== Metabolites in whole kidneys of newborn wild-type mice ==

Whole kidneys were taken from newborn mice on the day of birth and extracted for polar metabolites and free fatty acids, which were measured by hydrophilic interaction liquid chromatography and mass spectrometry. The pups carried floxed Tsc1 alleles without Cre, so they serve as wild-type controls. Their mothers received vehicle injections during pregnancy.

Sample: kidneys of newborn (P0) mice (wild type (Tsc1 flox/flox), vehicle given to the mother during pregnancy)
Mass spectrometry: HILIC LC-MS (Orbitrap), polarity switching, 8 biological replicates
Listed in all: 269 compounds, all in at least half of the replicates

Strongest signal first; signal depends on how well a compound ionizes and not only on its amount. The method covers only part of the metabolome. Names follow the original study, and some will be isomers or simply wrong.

compound,found in
Creatine,8/8
Carnitine,8/8
Betaine,8/8
Glycerophosphocholine,8/8
Glutamic acid,8/8
Glutamine,8/8
CAR 2:0,8/8
Proline,8/8
Taurine,8/8
Leucine,8/8
Tyrosine,8/8
Phenylalanine,8/8
Methionine,8/8
Phosphoethanolamine,8/8
Valine,8/8
Nicotinamide,8/8
Lactic acid,8/8
Allothreonine or Threonine or Homoserine,8/8
Tryptophan,8/8
AMP,8/8
Histidine,8/8
Deoxyguanosine or Adenosine,8/8
Alanine,8/8
Hypoxanthine,8/8
Hydroxyproline or trans-4-Hydroxyproline or cis-4-Hydroxy-D-proline,8/8
Isoleucine,8/8
Malic acid,8/8
Deoxycarnitine,8/8
Lysine,8/8
Palmitic acid,8/8
Glutathione,8/8
3-Ureidopropionic acid,8/8
Stachydrine,8/8
Guanidoacetic acid,8/8
Hypotaurine,8/8
Dimethylglycine,8/8
CAR 4:0,8/8
Arginine,8/8
Imidazoleacetic acid,8/8
Trigonelline,8/8
N-Methylalanine,8/8
Aspartic acid,8/8
Pipecolic acid,8/8
Asparagine,8/8
Creatinine,8/8
Stearic acid,8/8
Pantothenic acid,8/8
Citrulline,8/8
Citric acid,8/8
dGDP,8/8
ADP,8/8
Urocanic acid,8/8
Citraconic acid,8/8
CAR 3:0,8/8
Adenine,8/8
4-Pyridoxic acid,8/8
Inosine,8/8
N6-Isopentenyladenine,8/8
3-Methylhistidine,8/8
Serine,8/8
Glycine,8/8
N-Acetylneuraminic acid,8/8
Oleic acid,8/8
Histamine,8/8
Cytidine,8/8
myo-Inositol,8/8
GMP,8/8
Succinic acid,8/8
Pyroglutamic acid,8/8
beta-Alanine,8/8
4-Guanidinobutanoic acid,8/8
CDP-choline,8/8
1-Methyladenosine,8/8
Kynurenine,8/8
Arachidonic acid,8/8
Ornithine,8/8
UMP,8/8
Sarcosine,8/8
Glycerol 2-phosphate,8/8
Trimethyllysine,8/8
IMP,8/8
Glycerol 3-phosphate,8/8
Guanine,8/8
Linoleic acid,8/8
ADP-ribose,8/8
2-Aminoadipic acid,8/8
Guanosine,8/8
Dimethylarginine,8/8
Glucose,8/8
Galacturonic acid,8/8
UDP-N-acetylgalactosamine or UDP-N-acetylglucosamine,8/8
Mannitol or Sorbitol,8/8
Aminoisobutyric acid,8/8
Uridine,8/8
Pyruvic acid,8/8
2-Aminoisobutyric acid,8/8
Cystine,8/8
gamma-Glutamylcysteine,8/8
Methylthioadenosine,8/8
Palmitoleic acid,8/8
Indoxyl sulfate,8/8
Docosahexaenoic acid,8/8
CDP-ethanolamine,8/8
2-Hydroxyisobutyric acid,8/8
3-Hydroxybutyric acid,8/8
N-Acetylglucosamine,8/8
Phosphorylcholine,8/8
NAD+,8/8
Myristic acid,8/8
Uric acid,8/8
N-Acetylglutamine,8/8
Hippuric acid,8/8
CMP,8/8
N-alpha-Acetyllysine,8/8
dGTP,8/8
Phosphocreatine,8/8
ATP,8/8
S-Adenosylmethionine,8/8
Allantoin,8/8
N-Acetylserine,8/8
UDP-glucose or UDP-galactose,8/8
2-Hydroxyglutaric acid,8/8
Uracil,8/8
Orotic acid,8/8
N-Acetylputrescine,8/8
2-Oxoglutaric acid,8/8
Deoxycytidine,8/8
Ribose 5-phosphate,8/8
4-Acetamidobutanoic acid,8/8
N6-Methyllysine,8/8
Xylitol or Ribitol or Arabitol,8/8
Galactose 1-phosphate,8/8
Kynurenic acid,8/8
S-Adenosylhomocysteine,8/8
Pentadecanoic acid,8/8
FA 22:4,8/8
3-Hydroxy-3-methylglutaric acid,8/8
Trehalose,8/8
Fructose 6-phosphate,8/8
Glucose 6-phosphate,8/8
Lauric acid,8/8
Glutathione disulfide,8/8
Argininosuccinic acid,8/8
4-Hydroxyphenylpyruvic acid,8/8
Homocysteine,8/8
UDP,8/8
2-Phosphoglyceric acid,8/8
Decanoic acid,8/8
FAD,8/8
FA 22:5,8/8
Glutarylcarnitine,8/8
Cysteic acid,8/8
14-Methylhexadecanoic acid,8/8
Succinyladenosine,8/8
NADH,8/8
Coenzyme A,8/8
Glycerol,8/8
3-Methyl-2-oxovaleric acid,8/8
Methylarginine,8/8
Serotonin,8/8
FA 20:3,8/8
Glyceraldehyde 3-phosphate,8/8
N-Acetylalanine,8/8
CAR 12:0,8/8
GDP,8/8
Ricinoleic acid,8/8
Phosphoenolpyruvic acid,8/8
CAR 14:0,8/8
O-Succinylhomoserine,8/8
Eicosapentaenoic acid,8/8
Myristoleic acid,8/8
UDP-glucuronic acid,8/8
Dihydrobiopterin,8/8
FA 18:3 or Ximenynic acid,8/8
FA 20:1,8/8
Xanthosine,8/8
Ribose,8/8
N-Acetylaspartic acid,8/8
Glutaric acid,8/8
N-Succinylcysteine,8/8
FA 13:0,8/8
3-Hydroxyoctanoic acid,8/8
SM,8/8
2-Hydroxyhexadecanoic acid,8/8
Monoethyl malonate,8/8
Dethiobiotin,8/8
CDP,8/8
3-Hydroxyisovaleric acid,8/8
Sedoheptulose 7-phosphate,8/8
Methyl galactoside,8/8
Carnosine,8/8
GDP-mannose,8/8
5-Methylcytosine,8/8
5-Hydroxylysine,8/8
N-Acetylleucine,8/8
Pyridoxal,8/8
dAMP,8/8
Threitol,8/8
ADP-glucose,8/8
Valeric acid,8/8
Riboflavin,8/8
Thymine,8/8
Sphinganine,8/8
UTP,8/8
1-Aminocyclopropanecarboxylic acid,8/8
N-Acetylglucosaminylamine,8/8
Galactosamine,8/8
Glucosamine,8/8
N-Acetylasparagine,8/8
Dihydroorotic acid,8/8
N-Acetylmethionine,8/8
Mevalonic acid,8/8
Thiamine pyrophosphate,8/8
Thiamine monophosphate,8/8
Arachidic acid,8/8
N-Acetylglutamic acid,8/8
5-Aminolevulinic acid,8/8
cAMP,8/8
Quinolinic acid,8/8
Acetylcholine,7/8
Undecanoic acid,8/8
TMP,8/8
Deoxyribose,8/8
Cystathionine,8/8
Ophthalmic acid,8/8
AICAR,8/8
Pimelic acid,4/8
10-Hydroxydecanoic acid,8/8
N-Acetylglycine,8/8
Retinoic acid,8/8
Dihydroxyacetone phosphate,8/8
Levodopa,8/8
Thymidine,8/8
Lignoceric acid,8/8
N-Acetylphenylalanine,8/8
SAICAR riboside,8/8
Deoxyuridine,8/8
NADP+,8/8
Xanthurenic acid,8/8
cis-Aconitic acid,8/8
FA 12:1,8/8
dCMP,8/8
Glucosamine 6-phosphate,8/8
N-Formylmethionine,8/8
Erucic acid,8/8
9-Decenoic acid,8/8
"2,4-Dihydroxypteridine",8/8
FA 24:1,8/8
Acetyl-CoA,8/8
Guanidinosuccinic acid or N-Amidinoaspartic acid,8/8
Sedoheptulose,8/8
N-Acetylcysteine,8/8
Gulonolactone,8/8
Behenic acid,7/8
3-(2-Hydroxyphenyl)propanoic acid,8/8
Corticosterone,8/8
Xanthosine monophosphate,8/8
Lumichrome,7/8
O-Phosphoserine or Phosphoserine,8/8
Tartaric acid,8/8
12-Hydroxydodecanoic acid,8/8
Pterin,7/8
FA 22:3,7/8
Mevalonic acid pyrophosphate,8/8
Phenylpyruvic acid,8/8
NADPH,8/8
2-Aminophenol,6/8
"Cytidine 2',3'-cyclic phosphate",7/8
dCDP,6/8

Betaine and glycerophosphocholine are organic osmolytes that renal cells accumulate to cope with the high salt and urea of the medulla. Free amino acids such as glutamate, glutamine, proline and the branched-chain amino acids are also prominent.